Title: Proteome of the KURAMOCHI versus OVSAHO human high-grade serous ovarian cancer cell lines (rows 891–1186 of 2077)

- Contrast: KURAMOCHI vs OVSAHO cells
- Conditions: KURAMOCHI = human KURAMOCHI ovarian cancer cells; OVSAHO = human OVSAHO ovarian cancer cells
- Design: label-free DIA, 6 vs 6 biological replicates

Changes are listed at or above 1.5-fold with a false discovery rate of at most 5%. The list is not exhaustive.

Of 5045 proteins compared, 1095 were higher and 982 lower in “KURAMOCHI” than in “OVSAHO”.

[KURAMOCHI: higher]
- Translocating chain-associated membrane protein 1 (TRAM1): 2.5-fold, 6/6 agree
- Moesin (MSN): 2.5-fold, 6/6 agree
- Myosin light polypeptide 6 (MYL6): 2.5-fold, 6/6 agree
- Phosphatidylinositol 5-phosphate 4-kinase type-2 alpha (PIP4K2A): 2.5-fold, 6/6 agree
- Desmoplakin (DSP): 2.5-fold, 6/6 agree
- Leucine-rich repeat-containing protein 41 (LRRC41): 2.5-fold, 4/4 agree
- Maleylacetoacetate isomerase (GSTZ1): 2.5-fold, 6/6 agree
- Glucose 1,6-bisphosphate synthase (PGM2L1): 2.5-fold, 6/6 agree
- Kin of IRRE-like protein 1 (KIRREL1): 2.5-fold, 6/6 agree
- Triple functional domain protein (TRIO): 2.5-fold, 6/6 agree
- High mobility group protein B1 (HMGB1): 2.5-fold, 6/6 agree
- N-acetyltaurine hydrolase (PTER): 2.5-fold, 6/6 agree
- Autophagy protein 5 (ATG5): 2.5-fold, 6/6 agree
- Pregnancy-specific beta-1-glycoprotein 8 (PSG8): 2.5-fold, 4/4 agree
- Galectin-1 (LGALS1): 2.5-fold, 6/6 agree
- Bifunctional 3'-phosphoadenosine 5'-phosphosulfate synthase 1 (PAPSS1): 2.5-fold, 6/6 agree
- EF-hand domain-containing protein D1 (EFHD1): 2.5-fold, 6/6 agree
- Ubiquitin conjugation factor E4 B (UBE4B): 2.4-fold, 6/6 agree
- Chloride intracellular channel protein 4 (CLIC4): 2.4-fold, 6/6 agree
- Non-histone chromosomal protein HMG-14 (HMGN1): 2.4-fold, 6/6 agree
- Serine/threonine-protein kinase Nek7 (NEK7): 2.4-fold, 6/6 agree
- 3'-5' exoribonuclease HELZ2 (HELZ2): 2.4-fold, 6/6 agree
- E3 ubiquitin-protein ligase ZNF598 (ZNF598): 2.4-fold, 6/6 agree
- Endoplasmic reticulum-Golgi intermediate compartment protein 2 (ERGIC2): 2.4-fold, 3/3 agree
- Actin-binding LIM protein 1 (ABLIM1): 2.4-fold, 6/6 agree
- Cytoskeleton-associated protein 2 (CKAP2): 2.4-fold, 6/6 agree
- Myeloid-associated differentiation marker (MYADM): 2.4-fold, 6/6 agree
- Ras-related protein R-Ras (RRAS): 2.4-fold, 6/6 agree
- Peptidylprolyl isomerase domain and WD repeat-containing protein 1 (PPWD1): 2.4-fold, 4/4 agree
- Transgelin-2 (TAGLN2): 2.4-fold, 6/6 agree
- Plasminogen receptor (KT) (PLGRKT): 2.4-fold, 6/6 agree
- Protein strawberry notch homolog 1 (SBNO1): 2.4-fold, 4/4 agree
- Copper chaperone for superoxide dismutase (CCS): 2.4-fold, 6/6 agree
- Protein SGT1 homolog (SUGT1): 2.4-fold, 6/6 agree
- Hydroxyacylglutathione hydrolase, mitochondrial (HAGH): 2.4-fold, 6/6 agree
- Exosome complex exonuclease RRP44 (DIS3): 2.4-fold, 6/6 agree
- Tubulin beta-2A chain (TUBB2A/TUBB2B): 2.4-fold, 6/6 agree
- Cysteine protease ATG4B (ATG4B): 2.4-fold, 6/6 agree
- Prelamin-A/C (LMNA): 2.4-fold, 6/6 agree
- Chromosome transmission fidelity protein 18 homolog (CHTF18): 2.4-fold, 6/6 agree
- Nucleoredoxin (NXN): 2.4-fold, 6/6 agree
- Pyrroline-5-carboxylate reductase 3 (PYCR3): 2.4-fold, 6/6 agree
- Antiviral innate immune response receptor RIG-I (RIGI): 2.4-fold, 6/6 agree
- Histone H1.0 (H1-0): 2.4-fold, 6/6 agree
- Glyoxalase domain-containing protein 4 (GLOD4): 2.4-fold, 6/6 agree
- Alpha-actinin-4 (ACTN4): 2.4-fold, 6/6 agree
- Glucose-induced degradation protein 8 homolog (GID8): 2.4-fold, 6/6 agree
- Low density lipoprotein receptor adapter protein 1 (LDLRAP1): 2.4-fold, 5/5 agree
- Membrane cofactor protein (CD46): 2.4-fold, 6/6 agree
- Dehydrogenase/reductase SDR family member 1 (DHRS1): 2.4-fold, 6/6 agree
- Ras-related protein Rab-23 (RAB23): 2.4-fold, 6/6 agree
- Protein CIP2A (CIP2A): 2.4-fold, 6/6 agree
- Spectrin alpha chain, non-erythrocytic 1 (SPTAN1): 2.4-fold, 6/6 agree
- Phosphoserine phosphatase (PSPH): 2.4-fold, 6/6 agree
- Immunity-related GTPase family Q protein (IRGQ): 2.4-fold, 6/6 agree
- Multiple PDZ domain protein (MPDZ): 2.3-fold, 6/6 agree
- Uncharacterized protein C19orf47 (C19orf47): 2.3-fold, 6/6 agree
- WD repeat-containing protein 1 (WDR1): 2.3-fold, 6/6 agree
- Microtubule-associated protein 2 (MAP2): 2.3-fold, 6/6 agree
- DnaJ homolog subfamily B member 2 (DNAJB2): 2.3-fold, 6/6 agree
- NADH-cytochrome b5 reductase 1 (CYB5R1): 2.3-fold, 6/6 agree
- Gamma-adducin (ADD3): 2.3-fold, 6/6 agree
- E3 ubiquitin-protein ligase TRIP12 (TRIP12): 2.3-fold, 6/6 agree
- Parathymosin (PTMS): 2.3-fold, 6/6 agree
- Dehydrogenase/reductase SDR family member 4 (DHRS4): 2.3-fold, 6/6 agree
- PRKC apoptosis WT1 regulator protein (PAWR): 2.3-fold, 6/6 agree
- Protein mono-ADP-ribosyltransferase PARP9 (PARP9): 2.3-fold, 6/6 agree
- 14-3-3 protein epsilon (YWHAE): 2.3-fold, 6/6 agree
- Protein transport protein Sec24D (SEC24D): 2.3-fold, 6/6 agree
- Coiled-coil domain-containing protein 9 (CCDC9): 2.3-fold, 6/6 agree
- Pyridoxal-dependent decarboxylase domain-containing protein 1 (PDXDC1): 2.3-fold, 6/6 agree
- Peroxidasin homolog (PXDN): 2.3-fold, 6/6 agree
- Serine--tRNA ligase, mitochondrial (SARS2): 2.3-fold, 6/6 agree
- Collagen alpha-1(XVIII) chain (COL18A1): 2.3-fold, 6/6 agree
- TBC1 domain family member 17 (TBC1D17): 2.3-fold, 6/6 agree
- Adaptin ear-binding coat-associated protein 2 (NECAP2): 2.3-fold, 6/6 agree
- ADP-ribosylation factor-binding protein GGA2 (GGA2): 2.3-fold, 6/6 agree
- Translationally-controlled tumor protein (TPT1): 2.3-fold, 6/6 agree
- Tyrosine-protein phosphatase non-receptor type 13 (PTPN13): 2.3-fold, 6/6 agree
- Delta(14)-sterol reductase TM7SF2 (TM7SF2): 2.3-fold, 6/6 agree
- Calcium-regulated heat-stable protein 1 (CARHSP1): 2.3-fold, 6/6 agree
- N-acetyl-D-glucosamine kinase (NAGK): 2.3-fold, 6/6 agree
- Activating transcription factor 7-interacting protein 1 (ATF7IP): 2.3-fold, 4/4 agree
- Sperm-associated antigen 7 (SPAG7): 2.3-fold, 6/6 agree
- Pyruvate carboxylase, mitochondrial (PC): 2.3-fold, 6/6 agree
- Sulfhydryl oxidase 2 (QSOX2): 2.3-fold, 6/6 agree
- Engulfment and cell motility protein 2 (ELMO2): 2.3-fold, 6/6 agree
- DNA replication licensing factor MCM5 (MCM5): 2.3-fold, 6/6 agree
- E3 ubiquitin-protein transferase MAEA (MAEA): 2.3-fold, 6/6 agree
- Vimentin (VIM): 2.3-fold, 6/6 agree
- Prolyl 3-hydroxylase 1 (P3H1): 2.3-fold, 6/6 agree
- Glycerol-3-phosphate dehydrogenase, mitochondrial (GPD2): 2.3-fold, 6/6 agree
- Pyridoxal phosphate homeostasis protein (PLPBP): 2.3-fold, 6/6 agree
- ATPase MORC2 (MORC2): 2.3-fold, 6/6 agree
- Lipoma-preferred partner (LPP): 2.3-fold, 6/6 agree
- GPI-anchor transamidase component PIGS (PIGS): 2.2-fold, 6/6 agree
- Transcription factor Gibbin (AHDC1): 2.2-fold, 6/6 agree
- Dipeptidyl peptidase 2 (DPP7): 2.2-fold, 6/6 agree
- Ras suppressor protein 1 (RSU1): 2.2-fold, 6/6 agree
- KH domain-containing RNA-binding protein QKI (QKI): 2.2-fold, 6/6 agree
- Rho guanine nucleotide exchange factor 1 (ARHGEF1): 2.2-fold, 6/6 agree
- Mitochondrial genome maintenance exonuclease 1 (MGME1): 2.2-fold, 6/6 agree
- GPI-anchor transamidase (PIGK): 2.2-fold, 6/6 agree
- CXXC motif containing zinc binding protein (CZIB): 2.2-fold, 6/6 agree
- Cytoplasmic FMR1-interacting protein 1 (CYFIP1): 2.2-fold, 6/6 agree
- LIM and SH3 domain protein 1 (LASP1): 2.2-fold, 6/6 agree
- B-cell lymphoma/leukemia 10 (BCL10): 2.2-fold, 6/6 agree
- Protein S100-A2 (S100A2): 2.2-fold, 6/6 agree
- Mitochondrial potassium channel ATP-binding subunit (ABCB8): 2.2-fold, 6/6 agree
- Abl interactor 2 (ABI2): 2.2-fold, 6/6 agree
- Neuronal-specific septin-3 (SEPTIN3): 2.2-fold, 4/4 agree
- Electrogenic aspartate/glutamate antiporter SLC25A13, mitochondrial (SLC25A13): 2.2-fold, 6/6 agree
- Tripartite motif-containing protein 2 (TRIM2): 2.2-fold, 6/6 agree
- Tubulin beta-4B chain (TUBB4B): 2.2-fold, 6/6 agree
- Endoribonuclease LACTB2 (LACTB2): 2.2-fold, 6/6 agree
- Vacuolar protein-sorting-associated protein 36 (VPS36): 2.2-fold, 6/6 agree
- Cysteine-rich protein 2 (CRIP2): 2.2-fold, 6/6 agree
- Cytosolic 5'-nucleotidase 3A (NT5C3A): 2.2-fold, 6/6 agree
- Unconventional myosin-Ic (MYO1C): 2.2-fold, 6/6 agree
- Dual E2 ubiquitin-conjugating enzyme/E3 ubiquitin-protein ligase BIRC6 (BIRC6): 2.2-fold, 6/6 agree
- RAB7A-interacting MON1-CCZ1 complex subunit 1 (RIMOC1): 2.2-fold, 6/6 agree
- Receptor for retinol uptake STRA6 (STRA6): 2.2-fold, 6/6 agree
- Serine/threonine-protein kinase 26 (STK26): 2.2-fold, 6/6 agree
- Protein PRRC2B (PRRC2B): 2.2-fold, 6/6 agree
- Transmembrane 9 superfamily member 1 (TM9SF1): 2.2-fold, 6/6 agree
- DNA ligase 1 (LIG1): 2.2-fold, 6/6 agree
- Dolichyl-diphosphooligosaccharide--protein glycosyltransferase 48 kDa subunit (DDOST): 2.2-fold, 6/6 agree
- Twinfilin-2 (TWF2): 2.2-fold, 6/6 agree
- Cytochrome b-c1 complex subunit 1, mitochondrial (UQCRC1): 2.2-fold, 6/6 agree
- Epsin-1 (EPN1): 2.2-fold, 6/6 agree
- Catenin beta-1 (CTNNB1): 2.2-fold, 6/6 agree
- Glutathione S-transferase Mu 3 (GSTM3): 2.2-fold, 6/6 agree
- Myosin regulatory light chain 12B (MYL12B): 2.2-fold, 6/6 agree
- Nuclear receptor-binding protein 2 (NRBP2): 2.2-fold, 6/6 agree
- Band 4.1-like protein 2 (EPB41L2): 2.2-fold, 6/6 agree
- Pyruvate kinase PKLR (PKLR): 2.2-fold, 5/6 agree
- Receptor-interacting serine/threonine-protein kinase 2 (RIPK2): 2.2-fold, 6/6 agree
- Choline transporter-like protein 2 (SLC44A2): 2.2-fold, 5/5 agree
- Adapter molecule crk (CRK): 2.2-fold, 6/6 agree
- Vesicle-associated membrane protein 2 (VAMP2): 2.2-fold, 6/6 agree
- Guanine nucleotide-binding protein G(I)/G(S)/G(O) subunit gamma-12 (GNG12): 2.2-fold, 6/6 agree
- Partitioning defective 3 homolog (PARD3): 2.2-fold, 6/6 agree
- CD59 glycoprotein (CD59): 2.2-fold, 6/6 agree
- SH3 domain-binding protein 4 (SH3BP4): 2.2-fold, 6/6 agree
- Solute carrier family 2, facilitated glucose transporter member 1 (SLC2A1): 2.2-fold, 6/6 agree
- Transcription factor SOX-17 (SOX17): 2.2-fold, 6/6 agree
- Mitochondrial 10-formyltetrahydrofolate dehydrogenase (ALDH1L2): 2.2-fold, 4/4 agree
- Cytochrome b-c1 complex subunit 7 (UQCRB): 2.1-fold, 6/6 agree

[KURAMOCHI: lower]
- COMM domain-containing protein 4 (COMMD4): 2.2-fold, 6/6 agree
- Uridine diphosphate glucose pyrophosphatase NUDT14 (NUDT14): 2.2-fold, 6/6 agree
- ATP synthase F(0) complex subunit g, mitochondrial (ATP5MG): 2.2-fold, 6/6 agree
- Pyrroline-5-carboxylate reductase 1, mitochondrial (PYCR1): 2.2-fold, 6/6 agree
- Cdc42-interacting protein 4 (TRIP10): 2.2-fold, 6/6 agree
- Dihydropyrimidinase-related protein 2 (DPYSL2): 2.2-fold, 6/6 agree
- Equilibrative nucleoside transporter 1 (SLC29A1): 2.2-fold, 4/4 agree
- A-kinase anchor protein 10, mitochondrial (AKAP10): 2.2-fold, 6/6 agree
- DnaJ homolog subfamily A member 1 (DNAJA1): 2.2-fold, 6/6 agree
- Survival motor neuron protein (SMN1): 2.2-fold, 6/6 agree
- Polyhomeotic-like protein 2 (PHC2): 2.2-fold, 5/5 agree
- Uncharacterized protein C9orf50 (C9orf50): 2.2-fold, 6/6 agree
- Outer mitochondrial transmembrane helix translocase (ATAD1): 2.2-fold, 6/6 agree
- Protein S100-A6 (S100A6): 2.2-fold, 6/6 agree
- Autophagy-related protein 13 (ATG13): 2.2-fold, 6/6 agree
- Protein MAL2 (MAL2): 2.2-fold, 6/6 agree
- ATP synthase peripheral stalk subunit d, mitochondrial (ATP5PD): 2.2-fold, 6/6 agree
- tRNA (guanine(27)-N(2))-dimethyltransferase (TRMT1L): 2.2-fold, 6/6 agree
- Receptor-type tyrosine-protein phosphatase gamma (PTPRG): 2.2-fold, 6/6 agree
- Nucleolar GTP-binding protein 2 (GNL2): 2.2-fold, 6/6 agree
- Cell cycle and apoptosis regulator protein 2 (CCAR2): 2.2-fold, 6/6 agree
- Myb-binding protein 1A (MYBBP1A): 2.2-fold, 6/6 agree
- Tryptophan--tRNA ligase, cytoplasmic (WARS1): 2.2-fold, 6/6 agree
- GTP-binding protein 4 (GTPBP4): 2.2-fold, 6/6 agree
- DDB1- and CUL4-associated factor 5 (DCAF5): 2.2-fold, 4/4 agree
- NADH dehydrogenase [ubiquinone] 1 beta subcomplex subunit 9 (NDUFB9): 2.2-fold, 6/6 agree
- Large ribosomal subunit protein bL12m (MRPL12): 2.2-fold, 6/6 agree
- L-lactate dehydrogenase A chain (LDHA): 2.2-fold, 6/6 agree
- Pseudouridylate synthase 1 homolog (PUS1): 2.2-fold, 6/6 agree
- Transmembrane emp24 domain-containing protein 1 (TMED1): 2.2-fold, 6/6 agree
- NADH dehydrogenase [ubiquinone] 1 alpha subcomplex subunit 11 (NDUFA11): 2.2-fold, 6/6 agree
- NAD(P) transhydrogenase, mitochondrial (NNT): 2.2-fold, 6/6 agree
- Coiled-coil domain-containing protein 124 (CCDC124): 2.1-fold, 6/6 agree
- Nucleolar complex protein 4 homolog (NOC4L): 2.1-fold, 5/6 agree
- Alpha-ketoglutarate dehydrogenase component 4 (KGD4): 2.1-fold, 5/5 agree
- Ubiquilin-2 (UBQLN2): 2.1-fold, 5/6 agree
- Long-chain-fatty-acid--CoA ligase 4 (ACSL4): 2.1-fold, 6/6 agree
- ATP-dependent 6-phosphofructokinase, platelet type (PFKP): 2.1-fold, 6/6 agree
- ATP synthase F(1) complex subunit alpha, mitochondrial (ATP5F1A): 2.1-fold, 6/6 agree
- RNA 3'-terminal phosphate cyclase-like protein (RCL1): 2.1-fold, 6/6 agree
- Transmembrane 9 superfamily member 3 (TM9SF3): 2.1-fold, 6/6 agree
- Sortilin (SORT1): 2.1-fold, 6/6 agree
- Heat shock protein beta-1 (HSPB1): 2.1-fold, 6/6 agree
- Nucleolar protein 10 (NOL10): 2.1-fold, 6/6 agree
- E3 ubiquitin-protein ligase NEDD4-like (NEDD4L): 2.1-fold, 3/3 agree
- Eukaryotic translation initiation factor 1b (EIF1B/EIF1): 2.1-fold, 6/6 agree
- 2-oxoglutarate dehydrogenase-like, mitochondrial (OGDHL): 2.1-fold, 3/3 agree
- NADH dehydrogenase [ubiquinone] 1 beta subcomplex subunit 8, mitochondrial (NDUFB8): 2.1-fold, 6/6 agree
- Queuine tRNA-ribosyltransferase catalytic subunit 1 (QTRT1): 2.1-fold, 6/6 agree
- MKI67 FHA domain-interacting nucleolar phosphoprotein (NIFK): 2.1-fold, 6/6 agree
- ATPase family gene 2 protein homolog B (AFG2B): 2.1-fold, 5/5 agree
- Ras-related protein Rab-8A (RAB8A): 2.1-fold, 6/6 agree
- Bystin (BYSL): 2.1-fold, 6/6 agree
- Probable U3 small nucleolar RNA-associated protein 11 (UTP11): 2.1-fold, 5/5 agree
- WD repeat-containing protein 3 (WDR3): 2.1-fold, 6/6 agree
- Zinc finger protein 217 (ZNF217): 2.1-fold, 2/2 agree
- U3 small nucleolar RNA-associated protein 14 homolog A (UTP14A): 2.1-fold, 6/6 agree
- cAMP-dependent protein kinase type I-alpha regulatory subunit (PRKAR1A): 2.1-fold, 6/6 agree
- Aldo-keto reductase family 1 member B10 (AKR1B10): 2.1-fold, 6/6 agree
- 3-beta-hydroxysteroid-Delta(8),Delta(7)-isomerase (EBP): 2.1-fold, 6/6 agree
- U3 small nucleolar RNA-associated protein 15 homolog (UTP15): 2.1-fold, 6/6 agree
- HEAT repeat-containing protein 1 (HEATR1): 2.1-fold, 6/6 agree
- Transmembrane protein 230 (TMEM230): 2.1-fold, 6/6 agree
- NADH dehydrogenase [ubiquinone] iron-sulfur protein 3, mitochondrial (NDUFS3): 2.1-fold, 6/6 agree
- Kinesin-like protein KIF11 (KIF11): 2.1-fold, 6/6 agree
- Gem-associated protein 5 (GEMIN5): 2.1-fold, 6/6 agree
- U3 small nucleolar RNA-associated protein 4 homolog (UTP4): 2.1-fold, 6/6 agree
- H/ACA ribonucleoprotein complex subunit 1 (GAR1): 2.1-fold, 6/6 agree
- Bromodomain-containing protein 8 (BRD8): 2.1-fold, 6/6 agree
- Zinc finger protein 512 (ZNF512): 2.1-fold, 6/6 agree
- Acyl-coenzyme A diphosphatase NUDT19 (NUDT19): 2.1-fold, 6/6 agree
- Ras-related protein Rab-3A (RAB3A): 2.1-fold, 5/5 agree
- ATP-dependent RNA helicase DDX18 (DDX18): 2.1-fold, 6/6 agree
- 3-ketoacyl-CoA thiolase, mitochondrial (ACAA2): 2.1-fold, 6/6 agree
- (E3-independent) E2 ubiquitin-conjugating enzyme (UBE2O): 2.1-fold, 6/6 agree
- ATP synthase F(0) complex subunit e, mitochondrial (ATP5ME): 2.1-fold, 6/6 agree
- Heterogeneous nuclear ribonucleoprotein F (HNRNPF): 2.1-fold, 6/6 agree
- Sigma non-opioid intracellular receptor 1 (SIGMAR1): 2.1-fold, 6/6 agree
- Constitutive coactivator of PPAR-gamma-like protein 2 (FAM120C): 2.1-fold, 6/6 agree
- Probable ATP-dependent RNA helicase DDX20 (DDX20): 2.1-fold, 4/4 agree
- Cotranscriptional regulator ARB2A (ARB2A): 2.1-fold, 6/6 agree
- 2',5'-phosphodiesterase 12 (PDE12): 2.1-fold, 6/6 agree
- H/ACA ribonucleoprotein complex subunit DKC1 (DKC1): 2.1-fold, 6/6 agree
- Polyadenylate-binding protein 4 (PABPC4): 2.1-fold, 6/6 agree
- Vesicle-associated membrane protein 4 (VAMP4): 2.1-fold, 4/4 agree
- Ras GTPase-activating-like protein IQGAP2 (IQGAP2): 2.1-fold, 6/6 agree
- Citrate synthase, mitochondrial (CS): 2.1-fold, 6/6 agree
- Mitochondrial ribosome-associated GTPase 2 (MTG2): 2.1-fold, 6/6 agree
- Mitochondrial tRNA methylthiotransferase CDK5RAP1 (CDK5RAP1): 2.1-fold, 3/3 agree
- Pre-mRNA-processing factor 19 (PRPF19): 2.1-fold, 6/6 agree
- Adipocyte plasma membrane-associated protein (APMAP): 2.1-fold, 6/6 agree
- ATP synthase F(0) complex subunit k, mitochondrial (ATP5MK): 2.1-fold, 6/6 agree
- TBC1 domain family member 15 (TBC1D15): 2-fold, 6/6 agree
- NADH dehydrogenase [ubiquinone] 1 alpha subcomplex subunit 5 (NDUFA5): 2-fold, 6/6 agree
- COMM domain-containing protein 10 (COMMD10): 2-fold, 6/6 agree
- Pre-mRNA-splicing factor ISY1 homolog (ISY1): 2-fold, 5/6 agree
- ATP-binding cassette sub-family B member 10, mitochondrial (ABCB10): 2-fold, 6/6 agree
- Something about silencing protein 10 (UTP3): 2-fold, 6/6 agree
- Centrosomal protein of 131 kDa (CEP131): 2-fold, 6/6 agree
- Actin-related protein 5 (ACTR5): 2-fold, 5/5 agree
- Dolichyl pyrophosphate Glc1Man9GlcNAc2 alpha-1,3-glucosyltransferase (ALG8): 2-fold, 6/6 agree
- 7SK snRNA methylphosphate capping enzyme (MEPCE): 2-fold, 6/6 agree
- 5'-AMP-activated protein kinase subunit gamma-1 (PRKAG1): 2-fold, 6/6 agree
- Ribosomal protein uL30-like (RPL7L1): 2-fold, 6/6 agree
- Wings apart-like protein homolog (WAPL): 2-fold, 6/6 agree
- Tyrosine-protein kinase BAZ1B (BAZ1B): 2-fold, 6/6 agree
- Oxysterol-binding protein-related protein 11 (OSBPL11): 2-fold, 6/6 agree
- Eukaryotic translation initiation factor 3 subunit I (EIF3I): 2-fold, 6/6 agree
- ADP/ATP translocase 2 (SLC25A5): 2-fold, 6/6 agree
- Glycogen phosphorylase, brain form (PYGB): 2-fold, 6/6 agree
- Nicotinamide phosphoribosyltransferase (NAMPT): 2-fold, 6/6 agree
- RNA-binding protein 3 (RBM3): 2-fold, 6/6 agree
- RNA-binding protein Nova-1 (NOVA1): 2-fold, 6/6 agree
- Complex III assembly factor LYRM7 (LYRM7): 2-fold, 6/6 agree
- Laminin subunit alpha-5 (LAMA5): 2-fold, 6/6 agree
- Saccharopine dehydrogenase-like oxidoreductase (SCCPDH): 2-fold, 6/6 agree
- THO complex subunit 4 (ALYREF): 2-fold, 6/6 agree
- Cytoplasmic tRNA 2-thiolation protein 2 (CTU2): 2-fold, 5/5 agree
- Cytosolic iron-sulfur assembly component 2A (CIAO2A): 2-fold, 5/5 agree
- Calnexin (CANX): 2-fold, 6/6 agree
- tRNA (adenine(58)-N(1))-methyltransferase non-catalytic subunit TRM6 (TRMT6): 2-fold, 6/6 agree
- Cathepsin D (CTSD): 2-fold, 6/6 agree
- RRP15-like protein (RRP15): 2-fold, 6/6 agree
- Myoferlin (MYOF): 2-fold, 6/6 agree
- Corrinoid adenosyltransferase MMAB (MMAB): 2-fold, 6/6 agree
- Grancalcin (GCA): 2-fold, 6/6 agree
- Nucleosome assembly protein 1-like 1 (NAP1L1): 2-fold, 6/6 agree
- E3 ubiquitin-protein ligase Itchy homolog (ITCH): 2-fold, 6/6 agree
- Mitotic checkpoint protein BUB3 (BUB3): 2-fold, 6/6 agree
- Mesencephalic astrocyte-derived neurotrophic factor (MANF): 2-fold, 6/6 agree
- TRPM8 channel-associated factor 1 (TCAF1): 2-fold, 6/6 agree
- E3 ubiquitin-protein ligase XIAP (XIAP): 2-fold, 5/5 agree
- Emerin (EMD): 2-fold, 6/6 agree
- Neurabin-2 (PPP1R9B): 2-fold, 5/5 agree
- Lys-63-specific deubiquitinase BRCC36 (BRCC3): 2-fold, 5/5 agree
- Sororin (CDCA5): 2-fold, 5/5 agree
- Protein kinase C iota type (PRKCI): 2-fold, 6/6 agree
- Vacuolar protein sorting-associated protein 4B (VPS4B): 2-fold, 6/6 agree
- Tripeptidyl-peptidase 2 (TPP2): 2-fold, 6/6 agree
- AT-rich interactive domain-containing protein 1B (ARID1B): 2-fold, 6/6 agree
- Ubiquitin-conjugating enzyme E2 S (UBE2S): 2-fold, 6/6 agree
- Fatty acid-binding protein 5 (FABP5): 2-fold, 6/6 agree
- Pescadillo homolog (PES1): 2-fold, 6/6 agree
- WD repeat-containing protein 46 (WDR46): 2-fold, 5/5 agree
- Mitochondrial assembly of ribosomal large subunit protein 1 (MALSU1): 2-fold, 6/6 agree
- Alanyl-tRNA editing protein Aarsd1 (AARSD1): 2-fold, 6/6 agree
- Collagen alpha-3(VI) chain (COL6A3): 2-fold, 2/2 agree
- Short transient receptor potential channel 4-associated protein (TRPC4AP): 2-fold, 4/4 agree